Title: grn1 (GTPase grn1), Schizosaccharomyces pombe

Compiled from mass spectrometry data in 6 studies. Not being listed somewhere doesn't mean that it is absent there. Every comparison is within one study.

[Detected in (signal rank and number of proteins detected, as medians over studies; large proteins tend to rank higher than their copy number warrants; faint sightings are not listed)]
• cultured cells — no. 810 of 2400 (3 studies, 610 to 1200)

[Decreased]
• fission yeast p41-nmt1:slp1 cells grown in EMM; thiamine (4 h, slp1 repression) vs 0 h: 1.6-fold (n=4)
• fission yeast p41-nmt1:slp1 cells grown in EMM; thiamine (5 h, slp1 repression) vs 0 h: 1.8-fold (n=4)
• fission yeast p41-nmt1:slp1 cells grown in EMM; thiamine (6 h, slp1 repression) vs 0 h: 1.8-fold (n=4)
• Schizosaccharomyces pombe whole-cell lysates; phosphate-free medium for 4 h vs before starvation: 2.3-fold
• Schizosaccharomyces pombe whole-cell lysates; phosphate-free medium for 8 h vs before starvation: 6.3-fold
• Schizosaccharomyces pombe whole-cell lysates; phosphate-free medium for 12 h vs before starvation: 7.1-fold
• Schizosaccharomyces pombe whole-cell lysates; phosphate-free medium for 24 h vs before starvation: 7.4-fold
• culture medium of Schizosaccharomyces pombe cells grown in defined synthetic medium for 12 h; phosphate starvation for 12 h vs phosphate-replete medium: 2-fold (n=3)

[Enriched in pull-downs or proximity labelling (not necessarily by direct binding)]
• anti-GFP pull-downs from fission yeast cells; Hap2-GFP pull-down vs untagged control: 2.7-fold (n=3)